== Targeted polar metabolites in lungs of saline-instilled C57BL/6 mice ==

Adult C57BL/6 mice received saline into the trachea as controls for the bleomycin model of lung fibrosis, and their lungs were taken about three weeks later. Polar metabolites were extracted from frozen, pulverized lung and measured by HILIC chromatography with negative-mode mass spectrometry. The panel covers glycolytic and nucleotide-sugar intermediates, TCA-cycle acids, amino acids and adenine nucleotides. Values were normalized to the amino acid content of the acid-hydrolyzed insoluble tissue fraction.

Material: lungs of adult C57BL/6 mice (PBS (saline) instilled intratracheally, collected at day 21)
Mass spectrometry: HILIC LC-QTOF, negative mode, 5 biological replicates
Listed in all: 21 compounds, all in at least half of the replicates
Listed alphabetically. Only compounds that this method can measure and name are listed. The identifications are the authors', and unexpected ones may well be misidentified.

3-Phosphoglyceric acid
ADP
Alanine
AMP
Aspartic acid
ATP
Citric acid
Fructose 6-phosphate
Glucose
Glucose 6-phosphate
Glutamic acid
Glutamine
Glycogen
Lactic acid
Malic acid
N-Acetylaspartic acid
Palmitic acid
Serine
Succinic acid
UDP-glucose
UDP-N-acetylglucosamine

This is a small, hand-picked panel centred on glucose, glycogen and nucleotide-sugar metabolism, not a broad metabolome. The glycogen entry comes from hydrolysis of the insoluble fraction, not from a free metabolite. Lung holds a lot of blood, so circulating metabolites such as glucose and lactate partly reflect blood. The study describes this analysis as performed on pooled lungs, so the replicates may not be fully independent animals.